Mus musculus Ice1, Little elongation complex subunit 1 [E9Q286]

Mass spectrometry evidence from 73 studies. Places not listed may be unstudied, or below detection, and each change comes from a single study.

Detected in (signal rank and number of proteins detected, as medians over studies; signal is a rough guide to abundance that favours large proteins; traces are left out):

- Th2 cells: #500 of 7200 (1 study)
- cortical GFP-negative cells: #670 of 4700 (1 study)
- spinal cord macrophages: #2100 of 8400 (1 study)
- cytotoxic T cells: #1900 of 6800 (2 studies, 1900 to 2000)
- fetal liver HSPCs: #1800 of 3800 (1 study)
- induced regulatory T cells: #1900 of 3800 (1 study)
- late 1-cell embryo: #2400 of 5200 (2 studies, 2100 to 2700)
- IMG microglial cells: #3000 of 8100 (1 study)
- E0771 cells: #2700 of 6000 (1 study)
- naive CD4+ T cells: #2600 of 4500 (1 study)
- pluripotent stem cells: #3300 of 7000 (1 study)
- MII oocytes: #2900 of 5200 (2 studies, 2400 to 3400)
- MIN6 cells: #3700 of 8300 (1 study)
- embryonic stem cells: #3100 of 5700 (15 studies, middle half 3000 to 3300)
- lung adenocarcinoma cells: #3300 of 5500 (1 study)
- BV-2 cells: #3700 of 6100 (2 studies, 3100 to 4300)
- CGR8 cells: #3800 of 6000 (1 study)
- Neuro-2a cells: #4200 of 7200 (2 studies, 3900 to 4600)
- blood progenitor cells: #4500 of 8300 (1 study)
- anterior presomitic mesoderm: #4400 of 7500 (1 study)
- ML-1 cells: #4300 of 7000 (1 study)
- Hepa 1-6 cells: #4500 of 7800 (1 study)
- posterior presomitic mesoderm: #4400 of 7400 (1 study)
- embryo head: #4400 of 7400 (1 study)
- gastruloids: #3800 of 5500 (1 study)
- T cells: #4100 of 6100 (1 study)
- somites: #4600 of 7500 (1 study)
- MH22a cells: #4300 of 6300 (1 study)
- MutuDC cells: #4500 of 6400 (1 study)
- CD8+ T cells: #4800 of 7300 (2 studies, 4700 to 5000)
- embryonic fibroblasts: #5100 of 7700 (2 studies, 5100 to 5200)
- bone marrow-derived macrophages: #5300 of 7800 (1 study)
- kidney glomerulus: #5600 of 8800 (1 study)
- hippocampus: #5800 of 8400 (1 study)
- hepatoma cells: #5900 of 8600 (1 study)
- primary neurons: #6200 of 9200 (1 study)
- cortical neurons: #6000 of 8600 (1 study)

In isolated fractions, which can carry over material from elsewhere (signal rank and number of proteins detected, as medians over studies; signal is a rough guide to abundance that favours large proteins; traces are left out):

- embryonic stem cells, chromatin: #470 of 5700 (2 studies, 120 to 810)
- pluripotent stem cells, chromatin: #880 of 5600 (1 study)
- embryonic stem cells, nucleus: #840 of 3100 (1 study)

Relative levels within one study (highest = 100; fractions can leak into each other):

- fractions of neural stem cells: nucleus 100, whole 42, cytosol 19

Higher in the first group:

- LPS + IL-4 stimulation vs naive — primary B cells from mouse lymph nodes, activated in culture — 6× (n=3)
- activated vs naive — primary B cells from mouse lymph nodes — 2.2× (n=3)
- LPS and IL-4 (24 h) vs naive — CD19+ B cells sorted from lymph nodes of adult C57BL/6 mice — 2.4× (n=3)
- anti-CD40 + IL-4 (40 h) vs naive — B cells purified from lymph nodes of adult C57BL/6 mice — 3.9× (n=3)
- anti-IgM + anti-CD40 (40 h) vs naive — B cells purified from lymph nodes of adult C57BL/6 mice — 2.4× (n=3)
- anti-IgM + anti-CD40 + IL-4 (40 h) vs naive — B cells purified from lymph nodes of adult C57BL/6 mice — 2.9× (n=3)
- anti-IgM + IL-4 (40 h) vs naive — B cells purified from lymph nodes of adult C57BL/6 mice — 3.1× (n=3)
- CD3/CD28 stimulation for 48 h vs not stimulated, Foxk1 knockout — CD8+ T cells from wild-type mice — 1.9× (n=4)
- CYLD-deficient vs wild-type, day 4 of reprogramming — mouse embryonic fibroblasts and early iPSC colonies during reprogramming with Yamanaka factors — 1.5× (n=3)
- late 1-cell embryo vs MII oocyte — mouse oocytes and preimplantation embryos — 1.5× (n=3)
- round spermatids vs late diplotene spermatocytes — sorted male germ cells from mouse testis — 2.7× (n=3)
- zygotene vs leptotene spermatocytes — sorted male germ cells from mouse testis — quantified only in Zygotene (n=3)

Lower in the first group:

- Myc knockout vs control — splenic follicular B cells from mice, sorted and activated in culture with anti-IgM and IL-4 for 24 h — 1.5× (n=3)
- TLR9 ligand added vs none, in wild-type B cells stimulated with anti-IgM and anti-CD40 — splenic CD23+ B cells from mice, purified and stimulated in vitro — 1.7× (n=4)
- TLR9 ligand added vs none, in Rock1 knockout B cells stimulated with anti-IgM and anti-CD40 — splenic CD23+ B cells from mice, purified and stimulated in vitro — 1.7× (n=4)
- Compound 27 Elovl1 inhibitor (7 days) vs vehicle — membrane fraction of bone marrow cells from INR leukemic mice co-cultured with bone marrow endothelial cells — 2× (n=3)
- C. rodentium-attached vs non-attached cells, wild-type infection at 6 dpi — EpCAM+ colonic epithelial cells sorted from distal colon of C57BL/6 mice — 1.7× (n=3)
- cycloheximide (9 h) vs untreated (9 h) — cultured early preimplantation embryos of mice — 2.7× (n=2)
- Ctu1 knockout vs control, both with 50 nM rapamycin — mouse EPP2 pancreatic cancer cells with doxycycline-induced Cas9 — 1.6× (n=5)
- 50 nM rapamycin (40 h) vs DMSO in Ctu1 knockout cells — mouse EPP2 pancreatic cancer cells with doxycycline-induced Cas9 — 1.6× (n=5)
- late 2-cell embryo vs late 1-cell embryo — mouse oocytes and preimplantation embryos — 3.8× (n=3)

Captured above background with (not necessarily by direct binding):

- IRSp53-GFP pull-down vs GFP alone, both untreated — anti-GFP pull-downs from mouse CAD cells — quantified only in IRSp53 untreated (n=5)
- TRF2 ChIP vs IgG ChIP — ChIP pull-downs of crosslinked chromatin from mouse R1E embryonic stem cells — quantified only in TRF2 ChIP (n=4)
- anti-JARID2 IP vs IgG control IP — immunoprecipitations from nuclear extracts of mouse E14 embryonic stem cells — quantified only in JARID2 WT (n=3)

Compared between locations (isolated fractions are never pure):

- GFP-positive interneurons vs GFP-negative cells, both sham — Mus musculus — 4.8× lower (n=6)
- nucleus vs whole cell input — mouse neural stem cells — 2.4× higher (n=4)
- nucleus vs cytosol — mouse neural stem cells — 4.9× higher (n=4)

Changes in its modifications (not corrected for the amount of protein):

- S1582 phosphorylation (E9Q286): JAK2 V617F vs wild-type JAK2, both untreated — mouse Ba/F3 pro-B cells expressing JAK2 — 1.9× higher (n=4)
- S1677 phosphorylation (E9Q286): JAK2 V617F vs wild-type JAK2, both untreated — mouse Ba/F3 pro-B cells expressing JAK2 — quantified only in V617F untreated (n=4)
- S1820 phosphorylation (E9Q286): JAK2 V617F vs wild-type JAK2, both untreated — mouse Ba/F3 pro-B cells expressing JAK2 — 11× lower (n=4)
- S468 phosphorylation (E9Q286): high KCl (56 mM, 5 min) vs low KCl (5.6 mM, 5 min) — cultured hippocampal neurons from mouse embryos (DIV21) — 1.7× higher (n=4)
- S676 phosphorylation (E9Q286): insulin (100 nM, 10 min) vs no insulin, in control cells — mouse 3T3-L1 adipocytes differentiated in culture — 2× higher (n=6)
- S676 phosphorylation (E9Q286): insulin (100 nM, 10 min) vs no insulin, in dexamethasone-treated cells — mouse 3T3-L1 adipocytes differentiated in culture — 1.7× higher (n=4)
- S676 phosphorylation (E9Q286): dexamethasone vs untreated, both unstimulated — mouse 3T3-L1 adipocytes differentiated in culture — 1.7× higher (n=4)
- S676 phosphorylation (E9Q286): TNF vs untreated, both unstimulated — mouse 3T3-L1 adipocytes differentiated in culture — 1.9× higher (n=4)
- S676 phosphorylation (E9Q286): quizartinib (24 h) vs untreated — mouse Ba/F3 cells expressing FLT3-ITD with the insertion in the juxtamembrane domain — 2.1× lower (n=4)
- S910 phosphorylation (E9Q286): 32 °C vs 37 °C, both in 350 mOsm/l medium — quiescent primary lung fibroblasts from mice, grown to confluence in culture — 1.4× higher (n=2)
- S914 phosphorylation (E9Q286): dexamethasone vs untreated, both unstimulated — mouse 3T3-L1 adipocytes differentiated in culture — 2× higher (n=4)
- S952 phosphorylation (E9Q286): ruxolitinib and EPO vs EPO alone, wild-type JAK2 — mouse Ba/F3 pro-B cells expressing JAK2 — quantified only in WT RUX+EPO (n=4)
- T1577 phosphorylation (E9Q286): MEK inhibitor vs DMSO — mouse Ba/F3 pro-B cells expressing JAK2 V617F — 1.8× lower (n=4)
- T1579 phosphorylation (E9Q286): JAK2 V617F vs wild-type JAK2, both untreated — mouse Ba/F3 pro-B cells expressing JAK2 — 3.8× higher (n=4)
- T1685 phosphorylation (E9Q286): JAK2 V617F vs wild-type JAK2, both untreated — mouse Ba/F3 pro-B cells expressing JAK2 — quantified only in V617F untreated (n=4)